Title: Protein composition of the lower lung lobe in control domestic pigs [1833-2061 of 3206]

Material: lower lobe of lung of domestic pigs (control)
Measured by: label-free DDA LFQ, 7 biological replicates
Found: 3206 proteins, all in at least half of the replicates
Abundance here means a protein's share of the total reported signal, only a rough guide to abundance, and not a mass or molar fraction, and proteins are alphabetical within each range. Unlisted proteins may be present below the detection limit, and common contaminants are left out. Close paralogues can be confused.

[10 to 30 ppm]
{"gene name": "ABI3BP", "protein name": "target of Nesh-SH3 isoform X49"}
{"gene name": "ABR", "protein name": "active breakpoint cluster region-related protein isoform X5"}
{"gene name": "ACSS2", "protein name": "acetyl-coenzyme A synthetase, cytoplasmic isoform X1"}
{"gene name": "ADGRE5", "protein name": "CD97 antigen precursor"}
{"gene name": "ADPRS", "protein name": "poly(ADP-ribose) glycohydrolase ARH3"}
{"gene name": "ADSL", "protein name": "adenylosuccinate lyase"}
{"gene name": "AHNAK2", "protein name": "protein AHNAK2"}
{"gene name": "ANO6", "protein name": "anoctamin-6"}
{"gene name": "APOOL", "protein name": "MICOS complex subunit MIC27 isoform X2"}
{"gene name": "ARHGAP45", "protein name": "minor histocompatibility protein HA-1 isoform X3"}
{"gene name": "ARHGEF7", "protein name": "rho guanine nucleotide exchange factor 7 isoform X10"}
{"gene name": "ARL6IP1", "protein name": "ADP-ribosylation factor-like protein 6-interacting protein 1"}
{"gene name": "ARPC5L", "protein name": "actin-related protein 2/3 complex subunit 5-like protein"}
{"gene name": "ATG3", "protein name": "ubiquitin-like-conjugating enzyme ATG3"}
{"gene name": "ATIC", "protein name": "bifunctional purine biosynthesis protein PURH"}
{"gene name": "ATP2A3", "protein name": "Sarcoplasmic/endoplasmic reticulum calcium ATPase 3"}
{"gene name": "ATP2B1", "protein name": "Plasma membrane calcium-transporting ATPase 1"}
{"gene name": "ATP5MK", "protein name": "up-regulated during skeletal muscle growth protein 5"}
{"gene name": "ATP6V1C1", "protein name": "V-type proton ATPase subunit C 1 isoform X1"}
{"gene name": "ATP6V1F", "protein name": "V-type proton ATPase subunit F"}
{"gene name": "ATP6V1G1", "protein name": "V-type proton ATPase subunit G 1"}
{"gene name": "ATP6V1H", "protein name": "V-type proton ATPase subunit H"}
{"gene name": "AZGP1", "protein name": "zinc-alpha-2-glycoprotein"}
{"gene name": "BAG3", "protein name": "BAG family molecular chaperone regulator 3"}
{"gene name": "BCAT2", "protein name": "branched-chain-amino-acid aminotransferase, mitochondrial isoform X3"}
{"gene name": "BPHL", "protein name": "valacyclovir hydrolase precursor"}
{"gene name": "BTF3L4", "protein name": "transcription factor BTF3 homolog 4 isoform X1"}
{"gene name": "C10H9orf64", "protein name": "UPF0553 protein C9orf64 homolog isoform X2"}
{"gene name": "C1S", "protein name": "Complement C1s subcomponent"}
{"gene name": "C2H11orf58", "protein name": "small acidic protein"}
{"gene name": "CAPS", "protein name": "calcyphosin isoform X1"}
{"gene name": "CASKIN2", "protein name": "caskin-2"}
{"gene name": "CASP1", "protein name": "Caspase-1"}
{"gene name": "CASP6", "protein name": "caspase-6 isoform X1"}
{"gene name": "CCDC22", "protein name": "coiled-coil domain-containing protein 22"}
{"gene name": "CHMP5", "protein name": "charged multivesicular body protein 5"}
{"gene name": "CHORDC1", "protein name": "Cysteine and histidine-rich domain-containing protein 1"}
{"gene name": "CNPY3", "protein name": "Protein canopy homolog 3"}
{"gene name": "CNRIP1", "protein name": "CB1 cannabinoid receptor-interacting protein 1"}
{"gene name": "COL5A1", "protein name": "collagen alpha-1(V) chain precursor"}
{"gene name": "COPS8", "protein name": "COP9 signalosome complex subunit 8"}
{"gene name": "COQ9", "protein name": "ubiquinone biosynthesis protein COQ9, mitochondrial"}
{"gene name": "CPB2", "protein name": "carboxypeptidase B2"}
{"gene name": "CPSF6", "protein name": "cleavage and polyadenylation specificity factor subunit 6 isoform X4"}
{"gene name": "CSDE1", "protein name": "cold shock domain-containing protein E1 isoform X4"}
{"gene name": "CUL5", "protein name": "cullin-5 isoform X1"}
{"gene name": "CZIB", "protein name": "UPF0587 protein C1orf123 homolog"}
{"gene name": "DAB2", "protein name": "disabled homolog 2 isoform X2"}
{"gene name": "DCTN3", "protein name": "Dynactin subunit 3"}
{"gene name": "DCTN4", "protein name": "dynactin subunit 4"}
{"gene name": "DDX46", "protein name": "probable ATP-dependent RNA helicase DDX46 isoform X2"}
{"gene name": "DHRS11", "protein name": "dehydrogenase/reductase SDR family member 11"}
{"gene name": "DIAPH2", "protein name": "protein diaphanous homolog 2 isoform X3"}
{"gene name": "DNAH5", "protein name": "dynein heavy chain 5, axonemal"}
{"gene name": "DNAJB11", "protein name": "dnaJ homolog subfamily B member 11 isoform X1"}
{"gene name": "DNAJC3", "protein name": "dnaJ homolog subfamily C member 3 precursor"}
{"gene name": "DNAJC8", "protein name": "dnaJ homolog subfamily C member 8 isoform X2"}
{"gene name": "DR1", "protein name": "protein Dr1"}
{"gene name": "DYNLT3", "protein name": "dynein light chain Tctex-type 3"}
{"gene name": "EHHADH", "protein name": "peroxisomal bifunctional enzyme"}
{"gene name": "EIF1", "protein name": "eukaryotic translation initiation factor 1"}
{"gene name": "EIF2AK2", "protein name": "interferon-induced, double-stranded RNA-activated protein kinase"}
{"gene name": "EIF5B", "protein name": "eukaryotic translation initiation factor 5B isoform X2"}
{"gene name": "EML3", "protein name": "echinoderm microtubule-associated protein-like 3 isoform X2"}
{"gene name": "EPN2", "protein name": "epsin-2 isoform X3"}
{"gene name": "EXOC2", "protein name": "exocyst complex component 2 isoform X4"}
{"gene name": "EXOC4", "protein name": "exocyst complex component 4 isoform X1"}
{"gene name": "F11R", "protein name": "junctional adhesion molecule A precursor"}
{"gene name": "F12", "protein name": "Coagulation factor XII"}
{"gene name": "FBXO6", "protein name": "F-box only protein 6 isoform X2"}
{"gene name": "FCGRT", "protein name": "IgG receptor FcRn large subunit p51 isoform X2"}
{"gene name": "FMO3", "protein name": "dimethylaniline monooxygenase 3"}
{"gene name": "FMO5", "protein name": "dimethylaniline monooxygenase 5"}
{"gene name": "FUBP3", "protein name": "far upstream element-binding protein 3 isoform X6"}
{"gene name": "GAB1", "protein name": "GRB2-associated-binding protein 1"}
{"gene name": "GALK2", "protein name": "N-acetylgalactosamine kinase isoform X1"}
{"gene name": "GM2A", "protein name": "ganglioside GM2 activator isoform X2"}
{"gene name": "GMDS", "protein name": "GDP-mannose 4,6 dehydratase isoform X1"}
{"gene name": "GNPDA2", "protein name": "glucosamine-6-phosphate isomerase 2 isoform X1"}
{"gene name": "GPX4", "protein name": "Phospholipid hydroperoxide glutathione peroxidase"}
{"gene name": "GUK1", "protein name": "guanylate kinase isoform X3"}
{"gene name": "HDGFL2", "protein name": "hepatoma-derived growth factor-related protein 2 isoform X2"}
{"gene name": "HOOK3", "protein name": "protein Hook homolog 3 isoform X2"}
{"gene name": "HPGD", "protein name": "15-hydroxyprostaglandin dehydrogenase"}
{"gene name": "HSDL2", "protein name": "hydroxysteroid dehydrogenase-like protein 2"}
{"gene name": "IDH3G", "protein name": "isocitrate dehydrogenase subunit gamma, mitochondrial isoform X2"}
{"gene name": "IFIT3", "protein name": "interferon-induced protein with tetratricopeptide repeats 3 isoform X1"}
{"gene name": "IGF2R", "protein name": "cation-independent mannose-6-phosphate receptor precursor"}
{"gene name": "IGFBP7", "protein name": "insulin-like growth factor-binding protein 7 precursor"}
{"gene name": "ILVBL", "protein name": "acetolactate synthase-like protein isoform X2"}
{"gene name": "ISG15", "protein name": "ubiquitin-like protein ISG15"}
{"gene name": "ITGA8", "protein name": "integrin alpha-8"}
{"gene name": "ITGA9", "protein name": "integrin alpha-9 isoform X1"}
{"gene name": "ITIH5", "protein name": "inter-alpha-trypsin inhibitor heavy chain H5"}
{"gene name": "ITSN1", "protein name": "intersectin-1"}
{"gene name": "KPNA6", "protein name": "importin subunit alpha-7 isoform X2"}
{"gene name": "LAMC2", "protein name": "laminin subunit gamma-2"}
{"gene name": "LAMP3", "protein name": "lysosome-associated membrane glycoprotein 3 isoform X3"}
{"gene name": "LAMTOR3", "protein name": "ragulator complex protein LAMTOR3 isoform X1"}
{"gene name": "LBR", "protein name": "lamin-B receptor"}
{"gene name": "LEMD2", "protein name": "LEM domain-containing protein 2"}
{"gene name": "LNPEP", "protein name": "leucyl-cystinyl aminopeptidase"}
{"gene name": "LOC100519082", "protein name": "interferon-induced transmembrane protein 1"}
{"gene name": "LOC100524873", "protein name": "cytochrome b-c1 complex subunit 6, mitochondrial isoform X2"}
{"gene name": "LOC100625049", "protein name": "isopentenyl-diphosphate Delta-isomerase 1 isoform X2"}
{"gene name": "LOC100738684", "protein name": "malignant T-cell-amplified sequence 1"}
{"gene name": "LOC100739508", "protein name": "glutathione S-transferase P-like"}
{"gene name": "LOC110255185", "protein name": "proteoglycan 3-like"}
{"gene name": "LOC110256000", "protein name": "membrane primary amine oxidase-like isoform X1"}
{"gene name": "LPCAT1", "protein name": "lysophosphatidylcholine acyltransferase 1 isoform X4"}
{"gene name": "LRATD2", "protein name": "protein FAM84B"}
{"gene name": "LUC7L3", "protein name": "luc7-like protein 3 isoform X6"}
{"gene name": "LYPLA2", "protein name": "acyl-protein thioesterase 2"}
{"gene name": "MAPRE2", "protein name": "microtubule-associated protein RP/EB family member 2 isoform X3"}
{"gene name": "MCT7", "protein name": "Tryptase"}
{"gene name": "MFAP5", "protein name": "microfibrillar-associated protein 5 isoform X3"}
{"gene name": "MMP2", "protein name": "72 kDa type IV collagenase precursor"}
{"gene name": "MOGS", "protein name": "mannosyl-oligosaccharide glucosidase"}
{"gene name": "MTA2", "protein name": "metastasis-associated protein MTA2 isoform X1"}
{"gene name": "MTDH", "protein name": "protein LYRIC isoform X2"}
{"gene name": "MTX2", "protein name": "Metaxin-2"}
{"gene name": "NAA15", "protein name": "N-alpha-acetyltransferase 15, NatA auxiliary subunit isoform X2"}
{"gene name": "NAGA", "protein name": "alpha-N-acetylgalactosaminidase precursor"}
{"gene name": "NDUFB10", "protein name": "NADH dehydrogenase 1 beta subcomplex subunit 10"}
{"gene name": "NDUFV2", "protein name": "NADH dehydrogenase flavoprotein 2, mitochondrial"}
{"gene name": "NEDD8", "protein name": ""}
{"gene name": "NFIC", "protein name": "nuclear factor 1 C-type isoform X8"}
{"gene name": "NMT1", "protein name": "glycylpeptide N-tetradecanoyltransferase 1"}
{"gene name": "NOP58", "protein name": "nucleolar protein 58 isoform X2"}
{"gene name": "NUCB2", "protein name": "nucleobindin-2"}
{"gene name": "NUDCD3", "protein name": "nudC domain-containing protein 3 isoform X2"}
{"gene name": "NUDT5", "protein name": "ADP-sugar pyrophosphatase isoform X1"}
{"gene name": "NUMB", "protein name": "protein numb homolog isoform X8"}
{"gene name": "NUP155", "protein name": "nuclear pore complex protein Nup155"}
{"gene name": "NUP205", "protein name": "nuclear pore complex protein Nup205 isoform X3"}
{"gene name": "NUP62", "protein name": "nuclear pore glycoprotein p62"}
{"gene name": "OAS1", "protein name": "2-5-oligoadenylate synthase 1"}
{"gene name": "OPA1", "protein name": "dynamin-like 120 kDa protein, mitochondrial isoform X4"}
{"gene name": "OSBP", "protein name": "oxysterol-binding protein 1"}
{"gene name": "P4HA1", "protein name": "prolyl 4-hydroxylase subunit alpha-1 isoform X1"}
{"gene name": "PAWR", "protein name": "PRKC apoptosis WT1 regulator protein"}
{"gene name": "PFDN1", "protein name": "prefoldin subunit 1"}
{"gene name": "PFDN6", "protein name": "prefoldin subunit 6"}
{"gene name": "PFKM", "protein name": "ATP-dependent 6-phosphofructokinase, muscle type"}
{"gene name": "PGAM5", "protein name": "serine/threonine-protein phosphatase PGAM5, mitochondrial isoform X2"}
{"gene name": "PHAX", "protein name": "phosphorylated adapter RNA export protein"}
{"gene name": "PITHD1", "protein name": "PITH domain-containing protein 1"}
{"gene name": "PLCG2", "protein name": "1-phosphatidylinositol 4,5-bisphosphate phosphodiesterase gamma-2 isoform X1"}
{"gene name": "PLOD1", "protein name": "procollagen-lysine,2-oxoglutarate 5-dioxygenase 1"}
{"gene name": "PODXL", "protein name": "podocalyxin"}
{"gene name": "PPA2", "protein name": "inorganic pyrophosphatase 2, mitochondrial isoform X3"}
{"gene name": "PPFIBP1", "protein name": "liprin-beta-1 isoform X3"}
{"gene name": "PPM1A", "protein name": "protein phosphatase 1A isoform X1"}
{"gene name": "PPM1G", "protein name": "protein phosphatase 1G isoform X1"}
{"gene name": "PPP1R12B", "protein name": "protein phosphatase 1 regulatory subunit 12B isoform X1"}
{"gene name": "PRAF2", "protein name": "PRA1 family protein 2"}
{"gene name": "PRKCB", "protein name": "protein kinase C beta type isoform X1"}
{"gene name": "PRMT5", "protein name": "protein arginine N-methyltransferase 5"}
{"gene name": "PROC", "protein name": "Vitamin K-dependent protein C"}
{"gene name": "PRPS1", "protein name": "ribose-phosphate pyrophosphokinase 1"}
{"gene name": "PSIP1", "protein name": "PC4 and SFRS1-interacting protein isoform X1"}
{"gene name": "PTER", "protein name": "phosphotriesterase-related protein isoform X1"}
{"gene name": "PTGR2", "protein name": "prostaglandin reductase 2 isoform X1"}
{"gene name": "PTK7", "protein name": "inactive tyrosine-protein kinase 7"}
{"gene name": "PTPN23", "protein name": "tyrosine-protein phosphatase non-receptor type 23 isoform X4"}
{"gene name": "RAB27A", "protein name": "Ras-related protein Rab-27A"}
{"gene name": "RAD21", "protein name": "double-strand-break repair protein rad21 homolog"}
{"gene name": "RALB", "protein name": "ras-related protein Ral-B"}
{"gene name": "RAMP2", "protein name": "receptor activity-modifying protein 2 precursor"}
{"gene name": "RAP1GDS1", "protein name": "rap1 GTPase-GDP dissociation stimulator 1 isoform X4"}
{"gene name": "RAP2A", "protein name": "Ras-related protein Rap-2a"}
{"gene name": "RBBP7", "protein name": "histone-binding protein RBBP7 isoform X3"}
{"gene name": "RBBP9", "protein name": "putative hydrolase RBBP9"}
{"gene name": "REXO2", "protein name": "oligoribonuclease, mitochondrial"}
{"gene name": "RIGI", "protein name": "probable ATP-dependent RNA helicase DDX58"}
{"gene name": "RNF114", "protein name": "E3 ubiquitin-protein ligase RNF114"}
{"gene name": "ROCK1", "protein name": "rho-associated protein kinase 1"}
{"gene name": "RPL27A", "protein name": "60S ribosomal protein L27a"}
{"gene name": "RPL32", "protein name": "Large ribosomal subunit protein eL32"}
{"gene name": "RPS29", "protein name": "40S ribosomal protein S29 isoform X2"}
{"gene name": "RPS6KA1", "protein name": "ribosomal protein S6 kinase alpha-1 isoform X2"}
{"gene name": "RTN1", "protein name": "reticulon-1 isoform 1"}
{"gene name": "RUFY1", "protein name": "RUN and FYVE domain-containing protein 1 isoform X2"}
{"gene name": "S100A2", "protein name": "protein S100-A2"}
{"gene name": "SAR1B", "protein name": "Small COPII coat GTPase SAR1B"}
{"gene name": "SCCPDH", "protein name": "saccharopine dehydrogenase-like oxidoreductase"}
{"gene name": "SEC24D", "protein name": "protein transport protein Sec24D"}
{"gene name": "SEPTIN5", "protein name": "septin-5 isoform X2"}
{"gene name": "SEPTIN6", "protein name": "septin-6 isoform X6"}
{"gene name": "SF3A2", "protein name": "splicing factor 3A subunit 2"}
{"gene name": "SF3B4", "protein name": "splicing factor 3B subunit 4"}
{"gene name": "SHTN1", "protein name": "shootin-1 isoform X1"}
{"gene name": "SMARCA2", "protein name": "probable global transcription activator SNF2L2 isoform X2"}
{"gene name": "SMARCA5", "protein name": "SWI/SNF-related matrix-associated actin-dependent regulator of chromatin subfamily A member 5"}
{"gene name": "SMU1", "protein name": "WD40 repeat-containing protein SMU1"}
{"gene name": "SNRNP40", "protein name": "U5 small nuclear ribonucleoprotein 40 kDa protein"}
{"gene name": "SNRPG", "protein name": "small nuclear ribonucleoprotein G"}
{"gene name": "SON", "protein name": "protein SON isoform X1"}
{"gene name": "SPCS2", "protein name": "signal peptidase complex subunit 2"}
{"gene name": "SRP54", "protein name": "signal recognition particle 54 kDa protein"}
{"gene name": "SSR1", "protein name": "signal sequence receptor, alpha"}
{"gene name": "STAT6", "protein name": "signal transducer and activator of transcription 6 isoform X2"}
{"gene name": "STK4", "protein name": "serine/threonine-protein kinase 4 isoform X1"}
{"gene name": "STXBP3", "protein name": "syntaxin-binding protein 3"}
{"gene name": "SUMO1", "protein name": "Small ubiquitin-related modifier 1"}
{"gene name": "SUPT6H", "protein name": "transcription elongation factor SPT6"}
{"gene name": "SYK", "protein name": "Tyrosine-protein kinase SYK"}
{"gene name": "SYNE1", "protein name": "nesprin-1"}
{"gene name": "SYNE2", "protein name": "nesprin-2 isoform X5"}
{"gene name": "TAX1BP3", "protein name": "tax1-binding protein 3"}
{"gene name": "TBCD", "protein name": "tubulin-specific chaperone D"}
{"gene name": "TCIRG1", "protein name": "V-type proton ATPase 116 kDa subunit a isoform X3"}
{"gene name": "THYN1", "protein name": "thymocyte nuclear protein 1 isoform X2"}
{"gene name": "TIAL1", "protein name": "nucleolysin TIAR isoform X5"}
{"gene name": "TIMM13", "protein name": "mitochondrial import inner membrane translocase subunit Tim13"}
{"gene name": "TM9SF3", "protein name": "transmembrane 9 superfamily member 3"}
{"gene name": "TMX1", "protein name": "thioredoxin-related transmembrane protein 1 isoform X1"}
{"gene name": "TPPP", "protein name": "tubulin polymerization-promoting protein isoform X1"}
{"gene name": "TTC38", "protein name": "tetratricopeptide repeat protein 38 isoform X3"}
{"gene name": "TXNDC12", "protein name": "thioredoxin domain-containing protein 12"}
{"gene name": "UBA5", "protein name": "ubiquitin-like modifier-activating enzyme 5"}
{"gene name": "USP39", "protein name": "U4/U6.U5 tri-snRNP-associated protein 2"}
{"gene name": "VAV1", "protein name": "proto-oncogene vav"}
{"gene name": "VCAN", "protein name": "versican core protein isoform X2"}
{"gene name": "VPS36", "protein name": "vacuolar protein-sorting-associated protein 36 isoform X1"}
{"gene name": "WASHC4", "protein name": "WASH complex subunit 4"}
{"gene name": "WDFY1", "protein name": "WD repeat and FYVE domain-containing protein 1"}
{"gene name": "XRCC5", "protein name": "X-ray repair cross-complementing protein 5 isoform X3"}
{"gene name": "ZC3HAV1", "protein name": "zinc finger CCCH-type antiviral protein 1"}